## Mus musculus Sdf2 (Stromal cell-derived factor 2)

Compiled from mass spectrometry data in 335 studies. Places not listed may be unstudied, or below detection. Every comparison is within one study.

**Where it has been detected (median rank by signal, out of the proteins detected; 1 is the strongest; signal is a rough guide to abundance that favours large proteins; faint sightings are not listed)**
pericytes — no. 900 of 5000 (1 study)
Hepa 1-6 cells — no. 1200 of 6100 (2 studies)
neural stem cells — no. 990 of 4000 (1 study)
oocytes and preimplantation embryos — no. 840 of 2600 (1 study)
GT1-7 cells — no. 1000 of 3700 (1 study)
cancer-associated fibroblasts — no. 1300 of 5500 (1 study)
spinal cord stem cell cultures — no. 1600 of 7700 (1 study)
calvarial osteoblasts — no. 1300 of 4800 (1 study)
NCU10K cells — no. 1100 of 3600 (1 study)
glomerulus — no. 1600 of 7400 (2 studies, 990 to 2200)
Renca cells — no. 600 of 920 (1 study)
cortical cultures (Mus musculus with Human alphaherpesvirus 1) — no. 1300 of 4100 (1 study)
Purkinje cells — no. 1100 of 2600 (1 study)
liver sinusoidal endothelial cells — no. 1700 of 6500 (1 study)
primary myoblasts — no. 1500 of 5000 (2 studies, 1300 to 1700)
KP-1 cells — no. 1300 of 3600 (1 study)
C2C12 myotubes — no. 1300 of 3600 (3 studies, 1000 to 1500)
cortical cultures — no. 1400 of 4200 (1 study)
primary neurons — no. 2200 of 9200 (1 study)
Neuro-2a cells — no. 1900 of 6900 (3 studies, 1700 to 2400)
cortical neurons — no. 1800 of 5800 (6 studies, 810 to 3200)
kidney medullary cells — no. 1600 of 4200 (1 study)
embryonic fibroblasts — no. 1900 of 6400 (19 studies, middle half 1700 to 2700)
lung fibroblasts — no. 2100 of 7100 (1 study)
skeletal muscle fibers — no. 1100 of 1800 (1 study)
small cell lung cancer cells — no. 1900 of 5700 (1 study)
cortico-hippocampal neurons — no. 1500 of 3800 (1 study)
MEF cells — no. 1800 of 5100 (1 study)
brain endothelial cells — no. 1800 of 4300 (5 studies, 810 to 4800)
quadriceps muscle — no. 1800 of 4200 (2 studies, 1500 to 2000)
full-grown oocytes — no. 1600 of 3400 (1 study)
MII oocytes — no. 1800 of 4200 (2 studies, 1600 to 1900)
hippocampal CA pyramidal cell layer — no. 1700 of 3800 (1 study)
3T3-L1 adipocytes — no. 1500 of 3000 (1 study)
subcutaneous adipose tissue — no. 2600 of 8700 (1 study)
reprogrammed hepatocytes — no. 1700 of 3800 (1 study)
large intestine — no. 2400 of 7300 (1 study)
tibialis anterior muscle — no. 1300 of 2000 (1 study)
pluripotent stem cells — no. 2400 of 7000 (1 study)
Y1 cells — no. 1700 of 3400 (1 study)
gonadal adipose tissue — no. 2300 of 6400 (1 study)
dorsal root ganglion — no. 2700 of 8800 (2 studies, 2000 to 3400)
NIH-3T3 cells — no. 2100 of 5300 (6 studies, 1800 to 2700)
hepatocytes — no. 2400 of 7100 (2 studies, 2400 to 2500)
pancreatic cancer cells — no. 2500 of 7100 (1 study)
retina — no. 2000 of 4800 (9 studies, middle half 1700 to 3000)
pulmonary artery smooth muscle cells — no. 1400 of 2200 (1 study)
bEnd.3 cells — no. 2200 of 5300 (2 studies, 1700 to 2600)
fibroblasts — no. 2700 of 7900 (1 study)
thoracic aorta — no. 2700 of 7900 (1 study)
cardiomyocytes — no. 2300 of 5500 (1 study)
visceral adipose tissue — no. 2900 of 8700 (1 study)
small intestine epithelium — no. 2100 of 4900 (1 study)
cultured microglia — no. 2600 of 7000 (1 study)
gastrocnemius muscle — no. 1900 of 3800 (4 studies, 530 to 2700)
testis — no. 2800 of 7800 (4 studies, 1900 to 4600)
skeletal muscle — no. 2000 of 3800 (7 studies, 960 to 4600)
mIMCD-3 cells — no. 2300 of 5100 (2 studies, 1800 to 2700)
hippocampal neurons — no. 2800 of 7300 (2 studies, 2300 to 3300)
oocytes — no. 1700 of 2900 (2 studies, 1000 to 2400)
lymph node fibroblastic reticular cells — no. 1700 of 2800 (1 study)
cortical astrocytes — no. 2700 of 6500 (1 study)
activated CD4+ T cells — no. 2200 of 4400 (1 study)
podocytes — no. 2500 of 5500 (2 studies, 2200 to 2800)
cerebral cortex — no. 2700 of 6700 (6 studies, 2100 to 4100)
sublingual gland — no. 2100 of 3900 (1 study)
small intestine — no. 2500 of 5200 (1 study)
sciatic nerve — no. 3000 of 7100 (2 studies, 2900 to 3100)
spinal cord neural stem cells — no. 2600 of 5400 (1 study)
LM3 cells — no. 2700 of 5800 (1 study)
subcutaneous white adipose tissue — no. 2800 of 6100 (3 studies, 2200 to 3900)
KPK cells — no. 2200 of 3700 (1 study)
hepatoma cells — no. 3300 of 8600 (1 study)
blood basophils — no. 2200 of 3700 (1 study)
colon epithelial cells — no. 2500 of 4900 (2 studies, 1900 to 3200)
neural retina — no. 2900 of 6200 (2 studies, 2500 to 3200)
lung — no. 2900 of 6500 (12 studies, middle half 2200 to 3900)
J774A.1 cells — no. 2800 of 5900 (1 study)
NSC-34 cells — no. 2900 of 6300 (1 study)
aorta — no. 2600 of 4800 (1 study)
mast cells — no. 3000 of 6600 (1 study)
BV-2 cells — no. 3100 of 7100 (2 studies, 2300 to 3900)
soleus muscle — no. 2600 of 4900 (4 studies, 1600 to 3300)
kidney — no. 2800 of 5800 (17 studies, middle half 2300 to 3800)
back skin — no. 2300 of 3600 (1 study)
hippocampus — no. 3000 of 6300 (12 studies, middle half 2600 to 3900)
mixed forebrain culture — no. 2200 of 3300 (1 study)
heart — no. 2600 of 4800 (7 studies, 2100 to 4300)
submandibular gland — no. 2400 of 3900 (1 study)
forepaw — no. 2300 of 3500 (1 study)
ovary — no. 3200 of 6900 (2 studies, 2700 to 3700)
intestinal crypts — no. 2500 of 4100 (1 study)
liver — no. 2900 of 5700 (46 studies, middle half 2200 to 3800)
MIN6 cells — no. 3500 of 8300 (1 study)
intestinal epithelial cells — no. 3300 of 7300 (1 study)
muscle — no. 2300 of 3500 (1 study)
anterior presomitic mesoderm — no. 3400 of 7500 (1 study)
posterior presomitic mesoderm — no. 3400 of 7400 (1 study)
epididymal white adipose tissue — no. 3100 of 6200 (3 studies, 2500 to 3800)
brown adipose tissue — no. 2900 of 5300 (4 studies, 830 to 3800)
kidney glomerulus — no. 3700 of 8800 (1 study)
tenocytes — no. 3100 of 6200 (1 study)
Pfa1 cells — no. 2600 of 4100 (1 study)
right atrium — no. 3000 of 5500 (1 study)
alveolar type 2 cells — no. 2500 of 3700 (1 study)
hematopoietic progenitor cells — no. 3300 of 6600 (1 study)
spermatocytes — no. 3400 of 7000 (1 study)
right ventricle — no. 2900 of 5100 (1 study)
skin fibroblasts — no. 3000 of 5400 (1 study)
cerebellum — no. 3200 of 6000 (5 studies, 2300 to 3600)
tendon — no. 2500 of 3600 (1 study)
lung neutrophils — no. 2700 of 4200 (1 study)
left atrium — no. 3000 of 5500 (1 study)
cecum — no. 2700 of 4200 (1 study)
B cells — no. 3200 of 6000 (1 study)
pancreatic epithelial cells — no. 3000 of 5400 (1 study)
left ventricle — no. 2900 of 4900 (1 study)
cortical neurons (Mus musculus with West Nile virus) — no. 2900 of 4800 (1 study)
kidney tubules — no. 3300 of 6100 (2 studies, 3200 to 3400)
spinal cord — no. 3600 of 6900 (1 study)
blastocyst — no. 2900 of 4400 (3 studies, 2400 to 3100)
muscle stem cells — no. 3300 of 5900 (2 studies, 2400 to 4100)
astrocytes — no. 3600 of 6800 (2 studies, 2100 to 5100)
brainstem — no. 3100 of 5000 (2 studies, 2200 to 4100)
bone marrow-derived macrophages — no. 3600 of 6400 (4 studies, 2900 to 4300)
brain — no. 3400 of 5800 (17 studies, middle half 2300 to 3700)
spermatogonia — no. 3500 of 5900 (2 studies, 2700 to 4200)
colon — no. 3500 of 6100 (4 studies, 1600 to 4200)
gonadal white adipocytes — no. 3900 of 7600 (1 study)
adipose tissue — no. 3600 of 6500 (1 study)
embryonic stem cells — no. 3600 of 6100 (13 studies, middle half 2300 to 3900)
lung tumor — no. 3400 of 5500 (1 study)
intestinal organoids — no. 3200 of 4600 (1 study)
CD8+ T cells — no. 3900 of 7100 (7 studies, 2900 to 4200)
proximal colon — no. 3600 of 5900 (1 study)
stomach — no. 4200 of 7700 (3 studies, 4100 to 5600)
somites — no. 4200 of 7500 (1 study)
iKras PDAC cells — no. 3500 of 5100 (1 study)
C2C12 cells — no. 3800 of 6100 (2 studies, 3300 to 4300)
immortalized bone marrow-derived macrophages — no. 3700 of 5600 (2 studies, 3300 to 4100)
CD4+ T cells — no. 4100 of 7100 (5 studies, 2900 to 5100)
pancreas — no. 4300 of 7400 (2 studies, 4100 to 4400)
RAW264.7 cells — no. 3900 of 6200 (1 study)
striatum — no. 4200 of 7200 (2 studies, 4100 to 4400)
diaphragm — no. 3900 of 6100 (1 study)
N9 microglia — no. 4100 of 6300 (1 study)
B16 cells — no. 3900 of 5600 (1 study)
bone marrow inflammatory monocytes — no. 4300 of 6700 (1 study)
distal colon — no. 4000 of 6000 (1 study)
cytotoxic T cells — no. 4400 of 6600 (1 study)
hypothalamus — no. 4300 of 6300 (3 studies, 2300 to 4400)
forebrain — no. 4800 of 7600 (1 study)
glomeruli — no. 5400 of 9700 (1 study)
IMG microglial cells — no. 4900 of 7800 (2 studies, 4600 to 5100)
B16-F10 cells — no. 4800 of 7400 (1 study)
pancreatic islets — no. 5200 of 8500 (2 studies, 4900 to 5500)
Th2 cells — no. 4900 of 7200 (1 study)
spleen — no. 5200 of 8200 (6 studies, 2200 to 5600)
intestine — no. 5300 of 8000 (1 study)
thalamus — no. 5700 of 8800 (1 study)

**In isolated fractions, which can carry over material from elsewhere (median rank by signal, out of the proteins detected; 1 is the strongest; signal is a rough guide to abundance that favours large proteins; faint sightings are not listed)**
kidney, nuclear extract — no. 310 of 7200 (1 study)
lung, nuclear extract — no. 540 of 7400 (1 study)
GT1-7 cells, mitochondria — no. 400 of 3400 (1 study)
liver, nuclear extract — no. 590 of 6500 (1 study)
GT1-7 cells, light organelle pellet — no. 460 of 3500 (1 study)
Engelbreth-Holm-Swarm sarcoma, extracellular matrix — no. 470 of 1600 (1 study)
cortical neuron soma, soma — no. 1300 of 5800 (1 study)
small intestinal epithelial cells, membranes — no. 1500 of 6400 (1 study)
bone marrow, membranes — no. 2500 of 8500 (1 study)
brain microvessels, microvascular fragments — no. 2600 of 9100 (1 study)

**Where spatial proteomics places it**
endoplasmic reticulum and golgi apparatus (UniProt gives secreted) — E14TG2a cells
endoplasmic reticulum (UniProt gives secreted) — cortical neurons

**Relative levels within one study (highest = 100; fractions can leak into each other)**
kidney 100, lung 98, spleen 55, thymus 34
MII oocytes 100, late 1-cell embryo 85, late 2-cell embryo 66, blastocyst 63, down to 8-cell embryo 24
cultured microglia 100, BV-2 cells 49, microglia 17
skeletal muscle 100, kidney 72, subcutaneous white adipose tissue 70, gonadal adipose tissue 69, down to bone marrow 22
dorsal root ganglion 100, sciatic nerve 45, dorsal spinal cord 44, paw skin 38
fractions of 4T1 cells: motile vesicles 100, blebbisomes 27, 2800 g pellet 17, large extracellular vesicles 9, down to small extracellular vesicles 2

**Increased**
Compound 27 Elovl1 inhibitor (5 days) vs vehicle, in cytoplasmic fraction of bone marrow cells from INR leukemic mice co-cultured with bone marrow endothelial cells: 1.6-fold (n=3)
CD3/CD28 activation for 24 h vs non-stimulated, empty vector, in primary CD4+ T cells from mice transduced with an empty vector: 2.1-fold (n=4)
CD3/CD28 activation for 48 h vs non-stimulated, empty vector, in primary CD4+ T cells from mice transduced with an empty vector: 2.7-fold (n=4)
wild-type C. rodentium-attached cells (6 dpi) vs uninfected, in EpCAM+ colonic epithelial cells sorted from distal colon of C57BL/6 mice: 1.3-fold (n=3)
CYLD-deficient vs wild-type, day 3 of reprogramming, in mouse embryonic fibroblasts and early iPSC colonies during reprogramming with Yamanaka factors: 1.8-fold (n=3)
48 h vs 0 h, in mouse embryonic stem cell-derived gastruloids: 1.7-fold (n=3)
72 h vs 0 h, in mouse embryonic stem cell-derived gastruloids: 2.2-fold (n=3)
96 h vs 0 h, in mouse embryonic stem cell-derived gastruloids: 2.3-fold (n=3)
120 h vs 0 h, in mouse embryonic stem cell-derived gastruloids: 1.7-fold (n=3)
heterozygous Chchd10 mutant knock-in vs wild type, in heart tissue of mice: 2.1-fold (n=4)
AAV wild-type Rbm20 vs PBS, in wild-type mice, in hearts of mice: 1.5-fold (n=4)
Rbm20-R636Q homozygous (DCM) vs wild type, both given PBS, in hearts of mice: 1.3-fold (n=4)
DEN-induced tumor vs nontumor tissue of DEN-treated mice, in mitochondria isolated from liver of adult C3H/HeJ mice: 1.9-fold (n=9)
hepatocyte-specific Atg7 knockout vs control, in cytoplasmic fraction of livers from 3-month-old C57BL/6 mice: 2.6-fold
hepatocyte Atg7 knockout with p62 S351A vs control, in cytoplasmic fraction of livers from 3-month-old C57BL/6 mice: 2.2-fold
hepatocyte Atg7 knockout with p62 T352A vs control, in cytoplasmic fraction of livers from 3-month-old C57BL/6 mice: 2.2-fold
Neisseria OMVs (50 µg/mL, 24 h) vs PBS, in mouse macrophages in culture: 2-fold (n=3)
osmotic stress (sucrose 450 mosm/L, 24 h) vs control medium, both mock transfected, in mouse embryonic fibroblast (MEF) cells: 2.3-fold (n=5)
osmotic stress (sucrose 450 mosm/L, 24 h) vs control medium, both Bpgm knockdown, in mouse embryonic fibroblast (MEF) cells: 1.9-fold (n=5)
valinomycin vs vehicle, in mouse NIH-3T3 fibroblasts: 2-fold (n=3)
postnatal day 15 vs day 10, in oocytes isolated from mouse ovaries: 1.5-fold (n=6)
ERK inhibitor (24 h) vs DMSO, in primary myoblasts isolated from mouse gastrocnemius muscle and expanded in culture: 1.6-fold (n=3)
dietary restriction vs ad libitum feeding, in small intestinal crypts of young mice: 1.8-fold (n=4)
hypoxia vs normoxia, wild type, in murine T cells: 1.5-fold (n=4)

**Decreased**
8-cell embryo vs 4-cell embryo, in mouse oocytes and preimplantation embryos: 2-fold (n=3)
trametinib plus nintedanib (3 days) vs untreated, in secreted proteins in concentrated culture supernatant of mouse 9091 pancreatic cancer cells: 22-fold (n=3)
trametinib plus nintedanib (7 days) vs untreated, in secreted proteins in concentrated culture supernatant of mouse 9091 pancreatic cancer cells: 5.7-fold (n=3)
LPS + IL-4 stimulation vs naive, in primary B cells from mouse lymph nodes, activated in culture: 5.6-fold (n=3)
activated vs naive, in primary B cells from mouse lymph nodes: 6.1-fold (n=3)
LPS and IL-4 (24 h) vs naive, in CD19+ B cells sorted from lymph nodes of adult C57BL/6 mice: 2.7-fold (n=3)
TLR9 ligand added vs none, in Rock1 knockout B cells stimulated with anti-IgM and anti-CD40, in splenic CD23+ B cells from mice, purified and stimulated in vitro: 1.4-fold (n=4)
anti-CD40 (40 h) vs naive, in B cells purified from lymph nodes of adult C57BL/6 mice: 1.7-fold (n=3)
anti-CD40 + IL-4 (40 h) vs naive, in B cells purified from lymph nodes of adult C57BL/6 mice: 2.3-fold (n=3)
anti-IgM + anti-CD40 (40 h) vs naive, in B cells purified from lymph nodes of adult C57BL/6 mice: 3.4-fold (n=3)
anti-IgM + anti-CD40 + IL-4 (40 h) vs naive, in B cells purified from lymph nodes of adult C57BL/6 mice: 3.7-fold (n=3)
anti-IgM + IL-4 (40 h) vs naive, in B cells purified from lymph nodes of adult C57BL/6 mice: 3.3-fold (n=3)
blastocyst vs full-grown oocyte, in blastocysts from C57BL/6J female x PWK/PhJ male mice, cultured in vitro from 8-cell embryos vs full-grown oocytes of C57BL/6J female mice: 2-fold (n=2)
day 3 vs day 0 of reprogramming, wild-type, in mouse embryonic fibroblasts and early iPSC colonies during reprogramming with Yamanaka factors: 1.7-fold (n=3)
CMTR1 conditional knockout (Emx1-Cre) vs wild type, in hippocampus of 10-week-old male mice: 1.3-fold (n=4)
SEKI melanoma xenograft cachexia vs tumour-free controls, females, in liver of BALB/c nude mice: 1.3-fold (n=2)
zygotene vs leptotene spermatocytes, in sorted male germ cells from mouse testis: 3.7-fold (n=3)

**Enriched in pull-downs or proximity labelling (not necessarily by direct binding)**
wild-type bait pull-down vs control pull-down, in affinity pull-downs from cultured mouse cells: quantified only in wild-type bait (n=3)
TUBA4A pull-down vs GFP alone, in affinity pull-downs from cultured mouse cells: quantified only in TUBA4A bait (n=8)
ATG7(2) pull-down vs empty vector pull-down, in anti-FLAG pull-downs from Atg7 knockout mouse embryonic fibroblasts: 2.8-fold (n=3)

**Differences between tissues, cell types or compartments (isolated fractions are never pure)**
MoVes vs small EVs, in extracellular vesicles from mouse 4T1 breast cancer cells: 54-fold higher (n=3)
MoVes vs large EVs, in extracellular vesicles from mouse 4T1 breast cancer cells: 9-fold higher (n=3)
isolated brain endothelial cells vs full brain tissue, in Mus musculus: 3.2-fold higher (n=4)
cTECs vs mTECs, in Mus musculus: 1.6-fold lower (n=3)
dentate gyrus granule cells vs CA pyramidal cells, in Mus musculus: 2.3-fold lower (n=2)
dorsal spinal cord vs dorsal root ganglia, in Mus musculus: 2.3-fold lower (n=6)
kidney vs brain, in Mus musculus: 1.4-fold higher (n=2)
kidney vs liver, ZT4, in Mus musculus nuclear extract: 2-fold higher (n=3)
kidney vs liver, ZT7, in Mus musculus nuclear extract: 1.7-fold higher (n=3)
lung vs liver, ZT7, in Mus musculus nuclear extract: 1.5-fold higher (n=3)
podocytes vs endothelial cells, in Mus musculus: 1.9-fold higher (n=5)
thymus vs spleen, in Mus musculus: 1.8-fold lower (n=3)